Title: ROHU_020975 3-hydroxyacyl-dehydrogenase type-2, Labeo rohita

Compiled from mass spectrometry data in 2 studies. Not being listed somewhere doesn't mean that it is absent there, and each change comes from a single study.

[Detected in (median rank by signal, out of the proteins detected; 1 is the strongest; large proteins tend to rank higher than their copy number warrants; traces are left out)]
* kidney: no. 210 of 820 (1 study)
* kidney (Labeo rohita with Edwardsiella tarda): no. 250 of 660 (1 study)
* intestine: no. 930 of 2000 (1 study)